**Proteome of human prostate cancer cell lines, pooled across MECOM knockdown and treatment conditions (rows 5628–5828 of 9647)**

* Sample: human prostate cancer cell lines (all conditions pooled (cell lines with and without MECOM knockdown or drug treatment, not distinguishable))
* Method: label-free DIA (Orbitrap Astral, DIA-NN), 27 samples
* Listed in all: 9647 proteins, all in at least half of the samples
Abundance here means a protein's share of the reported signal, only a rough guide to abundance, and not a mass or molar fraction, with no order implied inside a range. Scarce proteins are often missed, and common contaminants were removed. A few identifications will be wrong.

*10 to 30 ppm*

* ACAD10
* ACBD7
* AGGF1
* AKTIP
* ALAS1
* ANAPC16
* ANKRD40
* APOL2
* ARHGEF17
* ARHGEF26
* ARL15
* ASB6
* ATN1
* ATP7A
* ATR
* B4GALT4
* BCAR1
* BIRC2
* BLTP3B
* BOD1
* BRF1
* C2orf68
* C6orf120
* C6orf89
* CA8
* CABIN1
* CAMSAP1
* CASP2
* CBX6
* CDCA2
* CDCP1
* CDK2AP1
* CDKN1B
* CEBPZOS
* CENPT
* CHST14
* CLEC16A
* CLK3
* CLSPN
* COMMD6
* CWF19L2
* DDX43
* DEGS1
* DIP2A
* DNAH7
* DOCK5
* DTWD2
* DTX3L
* ECHDC3
* EEF1AKMT2
* ELMO2
* ENGASE
* ENTPD5
* EPHA2
* ERCC4
* ERCC6
* FAM120B
* FAM168A
* FAM98C
* FASLG
* FBH1
* FEM1A
* FGFR1OP2
* FHIP2A
* FNTB
* FRA10AC1
* GALT
* GDPGP1
* GID8
* GON4L
* GPR108
* GPS2
* GRB7
* GRN
* H1-4
* HAUS3
* HERC2
* HOOK2
* ICA1
* IFT140
* IFT88
* IMMP2L
* INO80
* KAT6A
* KATNB1
* KBTBD6
* KCNMA1
* KIAA1191
* KLRG2
* KNL1
* LCOR
* LENG1
* LENG8
* LIN7A
* LRCH4
* LRRC1
* LRRC20
* LRRC41
* MAGI3
* MAP3K3
* MAP9
* MBD1
* MCM3AP
* MCRIP2
* MCTP1
* MGAT1
* MINDY3
* MIOS
* MIS18A
* MND1
* MTO1
* MUTYH
* MVP
* MYCBP2
* NFXL1
* NOMO2
* OSBP2
* PAGR1
* PALM3
* PANK3
* PARVA
* PATJ
* PAX1
* PCMTD1
* PIAS4
* PIP4K2A
* PLXNA1
* PNPLA4
* POLI
* POLR2M
* POMT2
* PPP3R1
* PTPRU
* RAB2B
* RAB39B
* RECQL5
* RFX3
* RILP
* RNF123
* ROR1
* RPP14
* SCAF4
* SCRN3
* SCYL3
* SECISBP2L
* SETBP1
* SH3BP4
* SIPA1L1
* SLC19A1
* SMC5
* SMC6
* SMG7
* SMTN
* SNCG
* SORL1
* SOS1
* SP1
* SP3
* SPECC1
* SPIRE1
* SRCIN1
* SRD5A3
* TBC1D22B
* TBC1D9
* TFAP2D
* TFDP1
* TGFBRAP1
* TGS1
* THG1L
* TLCD1
* TM7SF3
* TMEM87B
* TNK1
* TOR3A
* TRAPPC9
* TRIM11
* TRIM13
* TRIM36
* TSEN54
* TUFT1
* TUSC2
* TYW5
* UBE2F
* ULBP2
* UQCC5
* USP30
* VANGL1
* VKORC1L1
* VPS41
* WDTC1
* YBX2
* YIF1A
* ZHX1
* ZKSCAN8
* ZNF485
* ZNF574
* ZNF724
* ZNF740
* ZNF765
* ZNF768
* ZNG1A